== PE 19:0_18:2 ==

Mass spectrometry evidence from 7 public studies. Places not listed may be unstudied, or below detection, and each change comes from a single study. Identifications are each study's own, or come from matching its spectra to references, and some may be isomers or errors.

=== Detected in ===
  left ventricle (Homo sapiens)	2 studies
  liver (Mus musculus)	2 studies
  skeletal muscle (Danio rerio)	1 study
  adrenal gland (Mus musculus)	1 study
  brown adipose tissue (Mus musculus)	1 study
  kidney (Mus musculus)	1 study
  skeletal muscle (Mus musculus)	1 study
  small intestine (Mus musculus)	1 study
  heart (Mus musculus)	1 study

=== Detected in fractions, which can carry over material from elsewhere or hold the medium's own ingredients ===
  heart, mitochondria (Mus musculus)	1 study
  skeletal muscle, mitochondria (Mus musculus)	1 study

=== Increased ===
  kidney of 8-10 week old male C57BL/6J mice; Fads2 knockout vs wild type: 1.7-fold (n=3)
  skeletal muscle of 8-10 week old male C57BL/6J mice; Fads2 knockout vs wild type: 2-fold (n=3)